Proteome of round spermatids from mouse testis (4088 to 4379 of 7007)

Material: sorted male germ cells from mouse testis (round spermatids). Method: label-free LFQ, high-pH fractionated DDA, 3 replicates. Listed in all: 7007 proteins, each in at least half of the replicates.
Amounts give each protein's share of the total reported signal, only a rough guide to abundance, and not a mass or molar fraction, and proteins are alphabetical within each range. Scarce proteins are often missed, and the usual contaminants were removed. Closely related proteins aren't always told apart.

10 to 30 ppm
- Ace3 (Angiotensin-converting enzyme-like protein Ace3)
- Adam5 (Disintegrin and metalloproteinase domain-containing protein 5)
- Agpat3 (1-acyl-sn-glycerol-3-phosphate acyltransferase gamma)
- Alg1 (Chitobiosyldiphosphodolichol beta-mannosyltransferase)
- Alg10b (Dol-P-Glc:Glc(2)Man(9)GlcNAc(2)-PP-Dol alpha-1,2-glucosyltransferase)
- Arhgap35 (Rho GTPase-activating protein 35)
- Arhgef10 (Rho guanine nucleotide exchange factor 10)
- Arl6ip4 (ADP-ribosylation factor-like protein 6-interacting protein 4)
- Atp2b1 (Plasma membrane calcium-transporting ATPase 1)
- Aven (Cell death regulator Aven)
- Azi2 (5-azacytidine-induced protein 2)
- B3galt6 (Beta-1,3-galactosyltransferase 6)
- Bag3 (BAG family molecular chaperone regulator 3)
- Bccip (BRCA2 and CDKN1A-interacting protein)
- Bckdha (2-oxoisovalerate dehydrogenase subunit alpha, mitochondrial)
- Bet1l (BET1-like protein)
- Bri3bp (BRI3-binding protein)
- Brme1 (Break repair meiotic recombinase recruitment factor 1)
- Bud13 (BUD13 homolog)
- Cabyr (Calcium-binding tyrosine phosphorylation-regulated protein)
- Ccdc138 (Coiled-coil domain-containing protein 138)
- Ccdc157 (Coiled-coil domain-containing protein 157)
- Ccdc174 (Coiled-coil domain-containing protein 174)
- Ccdc60 (Coiled-coil domain-containing protein 60)
- Ccdc90b (Coiled-coil domain-containing protein 90B, mitochondrial)
- Cd320 (CD320 antigen)
- Cdc23 (Cell division cycle protein 23 homolog)
- Cdk20 (Cyclin-dependent kinase 20)
- Cdkl3 (Cyclin-dependent kinase-like 3)
- Cdkn2c (Cyclin-dependent kinase 4 inhibitor C)
- Cenpo (Centromere protein O)
- Cep63 (Centrosomal protein of 63 kDa)
- Champ1 (Chromosome alignment-maintaining phosphoprotein 1)
- Ciao2a (Cytosolic iron-sulfur assembly component 2A)
- Coa3 (Cytochrome c oxidase assembly factor 3 homolog, mitochondrial)
- Coq4 (Ubiquinone biosynthesis protein COQ4 homolog, mitochondrial)
- Cox15 (Heme A synthase COX15)
- Csrp1 (Cysteine and glycine-rich protein 1)
- Ctnna1 (Catenin alpha-1)
- Dcaf13 (DDB1- and CUL4-associated factor 13)
- Dcp2 (m7GpppN-mRNA hydrolase)
- Dda1 (DET1- and DDB1-associated protein 1)
- Ddx10 (Probable ATP-dependent RNA helicase DDX10)
- Ddx31 (ATP-dependent DNA helicase DDX31)
- Ddx56 (Probable ATP-dependent RNA helicase DDX56)
- Degs1 (Sphingolipid delta(4)-desaturase DES1)
- Dhx32 (Putative pre-mRNA-splicing factor ATP-dependent RNA helicase DHX32)
- Dhx34 (Probable ATP-dependent RNA helicase DHX34)
- Dimt1 (Dimethyladenosine transferase)
- Dnajc16 (DnaJ homolog subfamily C member 16)
- Dph2 (2-(3-amino-3-carboxypropyl)histidine synthase subunit 2)
- Dpy19l1 (Protein C-mannosyl-transferase DPY19L1)
- Drosha (Ribonuclease 3)
- Dus1l (tRNA-dihydrouridine(16/17) synthase [NAD(P)(+)]-like)
- Ect2 (Protein ECT2)
- Eef1akmt2 (EEF1A lysine methyltransferase 2)
- Ehd4 (EH domain-containing protein 4)
- Ehmt2 (Histone-lysine N-methyltransferase EHMT2)
- Ei24 (Etoposide-induced protein 2.4)
- Exd1 (piRNA biogenesis protein EXD1)
- Exoc2 (Exocyst complex component 2)
- Fam50a (Protein FAM50A)
- Fastkd5 (FAST kinase domain-containing protein 5, mitochondrial)
- Flot2 (Flotillin-2)
- Gamt (Guanidinoacetate N-methyltransferase)
- Gatb (Glutamyl-tRNA(Gln) amidotransferase subunit B, mitochondrial)
- Gcsh (Glycine cleavage system H protein, mitochondrial)
- Glyctk (Glycerate kinase)
- Gmpr2 (GMP reductase 2)
- Golt1b (Vesicle transport protein GOT1B)
- Gon4l (GON-4-like protein)
- Gpatch8 (G patch domain-containing protein 8)
- Gphn (Gephyrin)
- Gstk1 (Glutathione S-transferase kappa 1)
- Gstp1/Gstp2 (Glutathione S-transferase P 1)
- Habp2 (Factor VII-activating protease)
- Hap1 (Huntingtin-associated protein 1)
- Haus3 (HAUS augmin-like complex subunit 3)
- Haus8 (HAUS augmin-like complex subunit 8)
- Heatr3 (HEAT repeat-containing protein 3)
- Hectd3 (E3 ubiquitin-protein ligase HECTD3)
- Hif1an (Hypoxia-inducible factor 1-alpha inhibitor)
- Hook3 (Protein Hook homolog 3)
- Hps6 (BLOC-2 complex member HPS6)
- Hsf1 (Heat shock factor protein 1)
- Hyls1 (Centriolar and ciliogenesis-associated protein HYLS1)
- Iba57 (Iron-sulfur cluster assembly factor IBA57, mitochondrial)
- Ibtk (Inhibitor of Bruton tyrosine kinase)
- Ilk (Scaffold protein ILK)
- Isoc2a (Isochorismatase domain-containing protein 2A)
- Itch (E3 ubiquitin-protein ligase Itchy)
- Itgb1 (Integrin beta-1)
- Jam3 (Junctional adhesion molecule C)
- Jmy (Junction-mediating and -regulatory protein)
- Khdc4 (KH homology domain-containing protein 4)
- Kiaa1328 (Protein hinderin)
- Kifc3 (Kinesin-like protein KIFC3)
- Knop1 (Lysine-rich nucleolar protein 1)
- Kti12 (Protein KTI12 homolog)
- Kxd1 (KxDL motif-containing protein 1)
- Lhpp (Phospholysine phosphohistidine inorganic pyrophosphate phosphatase)
- Limch1 (LIM and calponin homology domains-containing protein 1)
- Lpcat4 (Lysophospholipid acyltransferase LPCAT4)
- Maco1 (Macoilin)
- Macrod1 (ADP-ribose glycohydrolase MACROD1)
- Maip1 (m-AAA protease-interacting protein 1, mitochondrial)
- Map2k5 (Dual specificity mitogen-activated protein kinase kinase 5)
- Map7d2 (MAP7 domain-containing protein 2)
- Mars2 (Methionine--tRNA ligase, mitochondrial)
- Mblac2 (Acyl-coenzyme A thioesterase MBLAC2)
- Med11 (Mediator of RNA polymerase II transcription subunit 11)
- Med7 (Mediator of RNA polymerase II transcription subunit 7)
- Mepce (7SK snRNA methylphosphate capping enzyme)
- Mib1 (E3 ubiquitin-protein ligase MIB1)
- Mmgt1 (ER membrane protein complex subunit 5)
- Morn2 (MORN repeat-containing protein 2)
- Mrpl16 (Large ribosomal subunit protein uL16m)
- Mrpl47 (Large ribosomal subunit protein uL29m)
- Mrps21 (Small ribosomal subunit protein bS21m)
- Mtdh (Protein LYRIC)
- Mtfp1 (Mitochondrial fission process protein 1)
- Mtnd5 (NADH-ubiquinone oxidoreductase chain 5)
- Mvk (Mevalonate kinase)
- Naa38 (N-alpha-acetyltransferase 38, NatC auxiliary subunit)
- Nck2 (Cytoplasmic protein NCK2)
- Ndor1 (NADPH-dependent diflavin oxidoreductase 1)
- Ndufaf5 (Arginine-hydroxylase NDUFAF5, mitochondrial)
- Ndufb11 (NADH dehydrogenase [ubiquinone] 1 beta subcomplex subunit 11, mitochondrial)
- Ndufb7 (NADH dehydrogenase [ubiquinone] 1 beta subcomplex subunit 7)
- Nipsnap2 (Protein NipSnap homolog 2)
- Nipsnap3b (Protein NipSnap homolog 3B)
- Nme3 (Nucleoside diphosphate kinase 3)
- Nol11 (Nucleolar protein 11)
- Npepl1 (Probable aminopeptidase NPEPL1)
- Odad1 (Outer dynein arm-docking complex subunit 1)
- Ogg1 (N-glycosylase/DNA lyase)
- Orc4 (Origin recognition complex subunit 4)
- Ormdl2 (ORM1-like protein 2)
- Pard6b (Partitioning defective 6 homolog beta)
- Pck2 (Phosphoenolpyruvate carboxykinase [GTP], mitochondrial)
- Pecr (Peroxisomal trans-2-enoyl-CoA reductase)
- Plcg1 (1-phosphatidylinositol 4,5-bisphosphate phosphodiesterase gamma-1)
- Pola2 (DNA polymerase alpha subunit B)
- Polr3f (DNA-directed RNA polymerase III subunit RPC6)
- Ppm1a (Protein phosphatase 1A)
- Prss45 (Inactive serine protease 45)
- Ptrhd1 (Putative peptidyl-tRNA hydrolase PTRHD1)
- Q3U6N9 (UPF0488 protein C8orf33 homolog)
- Q9D7E4 (UPF0449 protein C19orf25 homolog)
- Rab23 (Ras-related protein Rab-23)
- Rad21l1 (Double-strand-break repair protein rad21-like protein 1)
- Ralb (Ras-related protein Ral-B)
- Rbfox2/Rbfox1 (RNA binding protein fox-1 homolog 2)
- Rbks (Ribokinase)
- Rbm10 (RNA-binding protein 10)
- Rfx4 (Transcription factor RFX4)
- Rida (2-iminobutanoate/2-iminopropanoate deaminase)
- Riok1 (Serine/threonine-protein kinase RIO1)
- Rnf214 (RING finger protein 214)
- Rrp1 (Ribosomal RNA processing protein 1 homolog A)
- Rrp8 (Ribosomal RNA-processing protein 8)
- Samd15 (Sterile alpha motif domain-containing protein 15)
- Sap130 (Histone deacetylase complex subunit SAP130)
- Sdhaf2 (Succinate dehydrogenase assembly factor 2, mitochondrial)
- Sec24a (Protein transport protein Sec24A)
- Sgsm3 (Small G protein signaling modulator 3)
- Shcbp1 (SHC SH2 domain-binding protein 1)
- Slc12a2 (Solute carrier family 12 member 2)
- Slc25a17 (Peroxisomal membrane protein PMP34)
- Slc25a22 (Mitochondrial glutamate carrier 1)
- Smad2 (Mothers against decapentaplegic homolog 2)
- Smg5 (Nonsense-mediated mRNA decay factor SMG5)
- Smoc1 (SPARC-related modular calcium-binding protein 1)
- Soat1 (Sterol O-acyltransferase 1)
- Sptlc1 (Serine palmitoyltransferase 1)
- Srek1 (Splicing regulatory glutamine/lysine-rich protein 1)
- Stam (Signal transducing adapter molecule 1)
- Stx8 (Syntaxin-8)
- Taf12 (Transcription initiation factor TFIID subunit 12)
- Taf3 (Transcription initiation factor TFIID subunit 3)
- Taf7 (Transcription initiation factor TFIID subunit 7)
- Tagln2 (Transgelin-2)
- Tars3 (Threonine--tRNA ligase 2, cytoplasmic)
- Tbc1d9b (TBC1 domain family member 9B)
- Tdrp (Testis development-related protein)
- Terf2 (Telomeric repeat-binding factor 2)
- Tfcp2 (Alpha-globin transcription factor CP2)
- Thada (tRNA (32-2'-O)-methyltransferase regulator THADA)
- Tigar (Fructose-2,6-bisphosphatase TIGAR)
- Tmcc1 (Transmembrane and coiled-coil domains protein 1)
- Tmprss12 (Transmembrane protease serine 12)
- Topaz1 (Protein TOPAZ1)
- Trappc2l (Trafficking protein particle complex subunit 2-like protein)
- Ttc21a (Tetratricopeptide repeat protein 21A)
- Ubr3 (E3 ubiquitin-protein ligase UBR3)
- Unc119b (Protein unc-119 homolog B)
- Urm1 (Ubiquitin-related modifier 1)
- Usp1 (Ubiquitin carboxyl-terminal hydrolase 1)
- Usp30 (Ubiquitin carboxyl-terminal hydrolase 30)
- Vps26b (Vacuolar protein sorting-associated protein 26B)
- Washc5 (WASH complex subunit 5)
- Wdr6 (tRNA (34-2'-O)-methyltransferase regulator WDR6)
- Yap1 (Transcriptional coactivator YAP1)
- Zbbx (Zinc finger B-box domain-containing protein 1)
- Zc3h8 (Zinc finger CCCH domain-containing protein 8)
- Zzef1 (Zinc finger ZZ-type and EF-hand domain-containing protein 1)

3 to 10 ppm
- Abcc12 (ATP-binding cassette sub-family C member 12)
- Akap4 (A-kinase anchor protein 4)
- Aldh18a1 (Delta-1-pyrroline-5-carboxylate synthase)
- Amfr (E3 ubiquitin-protein ligase AMFR)
- Ap4b1 (AP-4 complex subunit beta-1)
- Asb3 (Ankyrin repeat and SOCS box protein 3)
- Ass1 (Argininosuccinate synthase)
- Atp11a (Phospholipid-transporting ATPase IH)
- Bank1 (B-cell scaffold protein with ankyrin repeats)
- Bcat2 (Branched-chain-amino-acid aminotransferase, mitochondrial)
- Btbd1 (BTB/POZ domain-containing protein 1)
- Ccdc6 (Coiled-coil domain-containing protein 6)
- Ccdc63 (Coiled-coil domain-containing protein 63)
- Cdk9 (Cyclin-dependent kinase 9)
- Cep162 (Centrosomal protein of 162 kDa)
- Cfap58 (Cilia- and flagella-associated protein 58)
- Clk3 (Dual specificity protein kinase CLK3)
- Cyb5a (Cytochrome b5)
- Dcaf17 (DDB1- and CUL4-associated factor 17)
- Dennd1a (DENN domain-containing protein 1A)
- Dusp13b (Dual specificity protein phosphatase 13B)
- Dydc1 (DPY30 domain-containing protein 1)
- Eif2d (Eukaryotic translation initiation factor 2D)
- Elf2 (ETS-related transcription factor Elf-2)
- Elp4 (Elongator complex protein 4)
- Epb41l5 (Band 4.1-like protein 5)
- Fermt3 (Fermitin family homolog 3)
- Fndc11 (Fibronectin type III domain-containing protein 11)
- Garin3 (Golgi-associated RAB2B interactor protein 3)
- Gltp (Glycolipid transfer protein)
- Gpd1l (Glycerol-3-phosphate dehydrogenase 1-like protein)
- Henmt1 (Small RNA 2'-O-methyltransferase)
- Hpca (Neuron-specific calcium-binding protein hippocalcin)
- Icmt (Protein-S-isoprenylcysteine O-methyltransferase)
- Inf2 (Inverted formin-2)
- Jagn1 (Protein jagunal homolog 1)
- Kank3 (KN motif and ankyrin repeat domain-containing protein 3)
- Lama2 (Laminin subunit alpha-2)
- Lrrc14 (Leucine-rich repeat-containing protein 14)
- Lyst (Lysosomal-trafficking regulator)
- Lyzl4 (Lysozyme-like protein 4)
- Magi3 (Membrane-associated guanylate kinase, WW and PDZ domain-containing protein 3)
- Mdm1 (Nuclear protein MDM1)
- Meak7 (MTOR-associated protein MEAK7)
- Mecp2 (Methyl-CpG-binding protein 2)
- Mreg (Melanoregulin)
- Mrpl1 (Large ribosomal subunit protein uL1m)
- Mrps24 (Small ribosomal subunit protein uS3m)
- Msl1 (Male-specific lethal 1 homolog)
- Ncoa3 (Nuclear receptor coactivator 3)
- Ndufaf1 (Complex I intermediate-associated protein 30, mitochondrial)
- Ndufaf6 (NADH dehydrogenase (ubiquinone) complex I, assembly factor 6)
- Nfatc3 (Nuclear factor of activated T-cells, cytoplasmic 3)
- Nfrkb (Nuclear factor related to kappa-B-binding protein)
- Nid2 (Nidogen-2)
- Ninl (Ninein-like protein)
- Nudcd2 (NudC domain-containing protein 2)
- Pkn2 (Serine/threonine-protein kinase N2)
- Pogz (Pogo transposable element with ZNF domain)
- Prim2 (DNA primase large subunit)
- Rab3ip (Rab-3A-interacting protein)
- Rabl3 (Rab-like protein 3)
- Rec8 (Meiotic recombination protein REC8 homolog)
- Rhox13 (Homeobox protein Rhox13)
- Rmc1 (Regulator of MON1-CCZ1 complex)
- Rtf2 (Replication termination factor 2)
- Rufy1 (RUN and FYVE domain-containing protein 1)
- Sh3d19 (SH3 domain-containing protein 19)
- Shoc2 (Leucine-rich repeat protein SHOC-2)
- Skt (Sickle tail protein)
- Slc26a8 (Testis anion transporter 1)
- Snip1 (Smad nuclear-interacting protein 1)
- Snx15 (Sorting nexin-15)
- Spata6 (Spermatogenesis-associated protein 6)
- Spdl1 (Protein Spindly)
- Spryd4 (SPRY domain-containing protein 4)
- Strip2 (Striatin-interacting proteins 2)
- Stx7 (Syntaxin-7)
- Tada1 (Transcriptional adapter 1)
- Tefm (Transcription elongation factor, mitochondrial)
- Telo2 (Telomere length regulation protein TEL2 homolog)
- Tmem115 (Transmembrane protein 115)
- Tmem9b (Transmembrane protein 9B)
- Trappc9 (Trafficking protein particle complex subunit 9)
- Wdr75 (WD repeat-containing protein 75)
- Ypel5 (Protein yippee-like 5)